== Mus musculus Ndufb4 (NADH dehydrogenase [ubiquinone] 1 beta subcomplex subunit 4) (entries 1 to 224 of 448) ==

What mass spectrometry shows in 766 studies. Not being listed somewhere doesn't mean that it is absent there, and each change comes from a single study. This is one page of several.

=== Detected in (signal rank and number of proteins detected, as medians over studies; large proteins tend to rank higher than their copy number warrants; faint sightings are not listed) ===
  right ventricle — #190 of 4800 (4 studies, 100 to 250)
  left atrium — #210 of 5300 (2 studies, 130 to 300)
  liver-recruited macrophages — #200 of 4600 (1 study)
  right atrium — #220 of 5500 (2 studies, 130 to 320)
  left ventricle — #210 of 4700 (6 studies, 91 to 330)
  heart infarct border zone — #180 of 2900 (1 study)
  brown adipose tissue — #220 of 4300 (11 studies, middle half 170 to 390)
  skeletal muscle fibers — #140 of 1500 (3 studies, 80 to 150)
  heart — #220 of 3400 (37 studies, middle half 190 to 300)
  muscle-tendon junction — #220 of 3400 (1 study)
  Purkinje cells — #200 of 2600 (1 study)
  cardiomyocytes — #170 of 1600 (4 studies, 140 to 330)
  heart left ventricle — #220 of 2500 (8 studies, middle half 180 to 460)
  kidney tubules — #350 of 6100 (2 studies, 310 to 380)
  intestinal epithelial cells — #410 of 7300 (1 study)
  aortic root — #250 of 2400 (1 study)
  primary neurons — #370 of 5000 (2 studies, 160 to 580)
  soleus muscle — #280 of 2700 (9 studies, middle half 200 to 420)
  hematopoietic progenitor cells — #450 of 6600 (1 study)
  brain endothelial cells — #390 of 4900 (4 studies, 190 to 640)
  gastrocnemius muscle — #290 of 2700 (7 studies, 160 to 590)
  tibialis anterior muscle — #260 of 1900 (4 studies, 120 to 370)
  quadriceps muscle — #330 of 3100 (3 studies, 260 to 380)
  gastric epithelial cells — #400 of 4400 (1 study)
  intestinal smooth muscle — #190 of 960 (1 study)
  skeletal muscle — #360 of 3200 (16 studies, middle half 260 to 570)
  small cell lung cancer cells — #490 of 5700 (1 study)
  splenic red pulp macrophages — #530 of 6400 (1 study)
  small intestine epithelium — #440 of 4200 (2 studies, 360 to 510)
  corpus callosum — #480 of 5100 (2 studies, 350 to 610)
  cortical cultures — #440 of 4200 (1 study)
  astrocytes — #560 of 6800 (2 studies, 250 to 880)
  triceps brachii muscle — #300 of 2000 (1 study)
  hypothalamus — #480 of 5000 (8 studies, middle half 420 to 530)
  extensor digitorum longus muscle — #410 of 3400 (2 studies, 250 to 570)
  brainstem — #500 of 5000 (2 studies, 300 to 710)
  frontal cortex — #380 of 2800 (2 studies, 340 to 420)
  motor cortex — #340 of 2100 (1 study)
  medial prefrontal cortex — #360 of 2400 (1 study)
  glomerulus — #540 of 5100 (4 studies, 260 to 1100)
  striatum — #520 of 4500 (9 studies, middle half 400 to 880)
  kidney — #580 of 5100 (26 studies, middle half 390 to 870)
  primary hepatocytes — #620 of 4900 (2 studies, 530 to 720)
  cortex — #520 of 3400 (4 studies, 370 to 770)
  cultured microglia — #770 of 7000 (1 study)
  adipose tissue — #740 of 6500 (1 study)
  cerebellum — #550 of 3500 (10 studies, middle half 430 to 680)
  peritoneal macrophages — #780 of 6800 (1 study)
  spinal cord — #540 of 3300 (6 studies, 240 to 1700)
  cerebral cortex — #650 of 4500 (15 studies, middle half 550 to 1000)
  pancreas — #840 of 7400 (2 studies, 700 to 980)
  proximal colon — #770 of 5900 (1 study)
  distal colon — #770 of 6000 (1 study)
  stomach — #880 of 7700 (3 studies, 490 to 1100)
  hippocampus — #650 of 4100 (45 studies, middle half 440 to 820)
  brain — #740 of 5200 (42 studies, middle half 510 to 1500)
  intestinal crypts — #640 of 3800 (2 studies, 340 to 920)
  sperm — #680 of 4200 (3 studies, 470 to 1000)
  muscle — #630 of 3500 (3 studies, 470 to 1000)
  oocytes and preimplantation embryos — #560 of 2600 (1 study)
  MIN6 cells — #830 of 5600 (2 studies, 660 to 1000)
  cardiac outflow tract — #880 of 6200 (1 study)
  mixed forebrain culture — #650 of 3300 (1 study)
  aorta — #690 of 3600 (5 studies, 340 to 1700)
  colon (Mus musculus with Citrobacter rodentium) — #790 of 4700 (1 study)
  GT1-7 cells — #700 of 3700 (1 study)
  prostate — #640 of 3100 (2 studies)
  colon enterocytes — #450 of 1500 (1 study)
  olfactory bulb — #660 of 3200 (2 studies, 520 to 790)
  subcutaneous adipose tissue — #930 of 6200 (2 studies, 310 to 1600)
  circle of Willis — #750 of 4000 (1 study)
  retina — #730 of 3800 (14 studies, middle half 590 to 1200)
  cecum — #780 of 4200 (1 study)
  hepatocytes — #880 of 5300 (4 studies, 260 to 2800)
  ventral tegmental area — #700 of 3200 (1 study)
  marginal zone B cells — #860 of 4900 (1 study)
  splenic marginal zone B cells — #860 of 4900 (1 study)
  pancreatic cancer cells — #1100 of 7100 (1 study)
  intestine — #1100 of 7600 (3 studies, 840 to 1600)
  large intestine — #1100 of 7300 (1 study)
  colon absorptive progenitor cells — #520 of 1600 (1 study)
  osteoclasts — #760 of 3400 (1 study)
  forearm bone — #1000 of 6400 (1 study)
  immortalized bone marrow-derived macrophages — #860 of 4300 (4 studies, 690 to 1300)
  gonadal white adipocytes — #1100 of 7600 (1 study)
  kidney glomerulus — #1200 of 8800 (1 study)
  cortico-hippocampal neurons — #820 of 3800 (1 study)
  liver — #920 of 4800 (88 studies, middle half 730 to 1200)
  ileum — #1000 of 6100 (1 study)
  cultured hippocampal neurons — #890 of 4400 (1 study)
  bone marrow inflammatory monocytes — #1100 of 6700 (1 study)
  kidney cortex — #570 of 1700 (2 studies, 420 to 720)
  pelvis — #1100 of 6100 (1 study)
  CGR8 cells — #1100 of 6000 (1 study)
  hepatoma cells — #1300 of 8600 (1 study)
  back skin — #830 of 3600 (1 study)
  cortical cultures (Mus musculus with Human alphaherpesvirus 1) — #900 of 4100 (1 study)
  C2C12 myotubes — #860 of 3700 (4 studies, 140 to 1700)
  small intestine — #1100 of 6000 (2 studies, 880 to 1300)
  colon crypt stem cells — #580 of 1600 (1 study)
  tendon — #790 of 3000 (2 studies, 350 to 1200)
  rectus femoris muscle — #750 of 2700 (1 study)
  subcutaneous white adipose tissue — #1100 of 6100 (3 studies, 940 to 1300)
  jejunum — #1100 of 5400 (3 studies, 330 to 2000)
  Y1 cells — #860 of 3400 (1 study)
  gonadal adipose tissue — #1200 of 6400 (1 study)
  colon secretory progenitor cells — #500 of 1100 (1 study)
  fetal liver HSPCs — #920 of 3800 (1 study)
  hippocampal CA pyramidal cell layer — #930 of 3800 (1 study)
  Hoxb8-derived macrophages — #1100 of 5100 (2 studies, 610 to 1600)
  prefrontal cortex — #1200 of 5600 (4 studies, 470 to 1900)
  cone photoreceptors — #520 of 1100 (1 study)
  submandibular gland — #970 of 3900 (1 study)
  γδT17 cells — #1200 of 6100 (1 study)
  thymus — #1400 of 7800 (3 studies, 1300 to 2000)
  J774A.1 cells — #1200 of 5900 (1 study)
  intestinal villus — #510 of 1000 (1 study)
  femur — #990 of 3700 (2 studies, 780 to 1200)
  intestinal organoids — #1100 of 4600 (3 studies, 940 to 1300)
  colon — #1000 of 3700 (10 studies, middle half 800 to 1200)
  epididymal white adipose tissue — #1200 of 4800 (5 studies, 580 to 2000)
  oocytes — #1000 of 3600 (3 studies, 540 to 1300)
  testis — #1300 of 6200 (6 studies, 440 to 4800)
  cerebral microvessels — #810 of 2300 (1 study)
  dentate gyrus — #1000 of 3800 (2 studies, 900 to 1200)
  colon tuft cells — #490 of 830 (1 study)
  type II pneumocytes — #690 of 1600 (1 study)
  primary myoblasts — #1200 of 5000 (2 studies, 1200 to 1300)
  nucleus accumbens — #760 of 1900 (3 studies, 490 to 1500)
  kidney (Mus musculus with Mouse kidney parvovirus) — #810 of 2100 (1 study)
  diaphragm — #1400 of 6100 (1 study)
  dorsal root ganglion — #1600 of 7900 (3 studies, 1200 to 1700)
  colon epithelial cells — #1300 of 4700 (5 studies, 500 to 2200)
  thalamus — #1700 of 8800 (1 study)
  visceral adipose tissue — #1500 of 6300 (2 studies, 450 to 2500)
  cortical neurons — #1300 of 4900 (9 studies, middle half 1000 to 1900)
  CD4+ T cells — #1500 of 6600 (8 studies, middle half 1200 to 2300)
  LSK hematopoietic stem and progenitor cells — #730 of 1500 (1 study)
  pancreatic islets — #1400 of 5700 (6 studies, 340 to 1700)
  microglia — #1400 of 6000 (9 studies, middle half 890 to 1900)
  pancreatic epithelial cells — #1400 of 5400 (1 study)
  late 2-cell embryo — #1400 of 5200 (2 studies, 1200 to 1500)
  skin — #1400 of 5500 (2 studies, 1300 to 1500)
  colon epithelium (Mus musculus with Citrobacter rodentium) — #1500 of 6300 (1 study)
  pluripotent stem cells — #1600 of 7000 (1 study)
  germinal vesicle oocytes — #1200 of 3800 (2 studies, 1000 to 1400)
  abscess interface (Mus musculus with Staphylococcus aureus) — #920 of 2200 (1 study)
  hippocampal graft (Homo sapiens with Mus musculus) — #1700 of 7600 (1 study)
  alveolar macrophages — #1300 of 4000 (1 study)
  neural retina — #1500 of 5300 (1 study)
  cecal submucosal edema — #900 of 2100 (1 study)
  MEF cells — #1400 of 5100 (1 study)
  Paneth cells (Mus musculus with Salmonella enterica) — #1400 of 4600 (1 study)
  RAW264.7 cells — #1500 of 5300 (3 studies, 1100 to 2700)
  bone marrow-derived dendritic cells — #1100 of 2900 (2 studies, 1000 to 1100)
  blood progenitor cells — #1800 of 8300 (1 study)
  bone marrow-derived dendritic cells (Mus musculus with Murine coronavirus) — #1000 of 2600 (1 study)
  3T3-L1 adipocytes — #1100 of 3000 (1 study)
  flexor digitorum brevis muscle — #840 of 1700 (1 study)
  embryonic cerebral cortex — #1600 of 6200 (2 studies, 1300 to 1900)
  late 1-cell embryo — #1500 of 5200 (2 studies, 1400 to 1600)
  ovary — #1700 of 6900 (2 studies, 1300 to 2100)
  bone marrow — #1400 of 4400 (4 studies, 780 to 1900)
  spleen — #1700 of 7000 (10 studies, middle half 1600 to 2300)
  leukemia stem cells — #1600 of 6100 (2 studies, 810 to 2400)
  sciatic nerve — #1700 of 6700 (4 studies, 870 to 3300)
  dentate gyrus granule cell layer — #1300 of 3700 (1 study)
  lung — #1600 of 5800 (17 studies, middle half 1200 to 2200)
  sublingual gland — #1300 of 3900 (1 study)
  embryonic fibroblasts — #1700 of 6400 (20 studies, middle half 1100 to 2100)
  8-cell embryo — #1300 of 3400 (2 studies, 960 to 1500)
  bone marrow monocytes — #1400 of 4100 (1 study)
  morula — #1400 of 4300 (2 studies, 1100 to 1700)
  Paneth cells — #1500 of 4600 (1 study)
  Th2 cells — #1800 of 7100 (1 study)
  MII oocytes — #1600 of 5200 (2 studies)
  lymph node fibroblastic reticular cells — #1200 of 2800 (1 study)
  liver sinusoidal endothelial cells — #1800 of 6500 (1 study)
  suprachiasmatic nucleus — #860 of 1500 (1 study)
  spleen B cells — #1700 of 5900 (2 studies, 1500 to 1900)
  calvarial osteoblasts — #1600 of 4800 (1 study)
  kidney abscess (Mus musculus with Staphylococcus aureus) — #1000 of 2100 (1 study)
  preCFU-E bone marrow progenitors — #1500 of 4400 (1 study)
  BV-2 cells — #1800 of 6100 (4 studies, 570 to 2900)
  hippocampal neurons — #2000 of 7300 (2 studies, 780 to 3200)
  LM3 cells — #1800 of 5800 (1 study)
  B cells — #1800 of 6000 (3 studies, 1300 to 4000)
  Hoxb8 progenitor cells — #1600 of 4800 (1 study)
  KP-1 cells — #1400 of 3600 (1 study)
  Neuro-2a cells — #1700 of 5200 (4 studies, 1100 to 2400)
  inhibitory forebrain neurons — #1400 of 3800 (1 study)
  cortical GFP-negative cells — #1500 of 3900 (2 studies, 1200 to 1800)
  cancer-associated fibroblasts — #1800 of 5500 (1 study)
  EpH4 cells — #1000 of 1800 (1 study)
  bone marrow pro/pre-B cells — #1600 of 4200 (1 study)
  alveolar type 2 cells — #1500 of 3700 (1 study)
  round spermatids — #1900 of 6100 (2 studies, 1400 to 2400)
  immortalized macrophages — #1400 of 3400 (2 studies, 1000 to 1900)
  glomeruli — #2400 of 9700 (1 study)
  colonic mucus — #960 of 1500 (1 study)
  tail tendon — #1200 of 2300 (1 study)
  blood myeloid cells — #1900 of 6000 (1 study)
  1-cell embryo — #980 of 1500 (1 study)
  thoracic aorta — #1700 of 4400 (2 studies, 420 to 2900)
  bone marrow-derived macrophages — #2000 of 6300 (6 studies, 1200 to 3400)
  CD8+ T cells — #2100 of 6700 (12 studies, middle half 1400 to 2300)
  2-cell embryo — #960 of 1500 (1 study)
  BMA3.1A7 cells — #1900 of 5500 (1 study)
  metaphase II oocytes — #1000 of 1600 (1 study)
  forebrain — #1800 of 4700 (2 studies, 1000 to 2500)
  lung tumor — #1800 of 5000 (2 studies)
  renal proximal tubule cells — #1200 of 2000 (1 study)
  KPK cells — #1600 of 3700 (1 study)
  naive CD4+ T cells — #1500 of 3100 (1 study)
  E0771 cells — #2100 of 6000 (1 study)
  NCU10K cells — #1600 of 3600 (1 study)
  spermatogonia — #2100 of 5900 (2 studies, 1800 to 2300)
  embryo — #2000 of 5400 (2 studies, 1700 to 2300)
  spinal cord macrophages — #2500 of 8400 (1 study)
  forebrain excitatory neurons — #1900 of 4700 (1 study)
  neural stem cells — #1700 of 4000 (3 studies, 1200 to 1800)
  mast cells — #2200 of 6600 (1 study)
  neuroblastoma tumor — #2500 of 8200 (2 studies, 1700 to 3300)
  Hoxb8-FL cells — #1400 of 2600 (1 study)